H1-3 – H1.3 linker histone, cluster member in Equus caballus

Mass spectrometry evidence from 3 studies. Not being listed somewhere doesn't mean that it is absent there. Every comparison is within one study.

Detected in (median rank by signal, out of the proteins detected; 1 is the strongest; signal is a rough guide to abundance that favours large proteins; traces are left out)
endometrium  #12 of 2000 (1 study)
articular cartilage  #110 of 3000 (1 study)
superficial digital flexor tendon  #320 of 4600 (1 study)
common digital extensor tendon  #320 of 3800 (1 study)
deep digital flexor tendon  #370 of 3900 (1 study)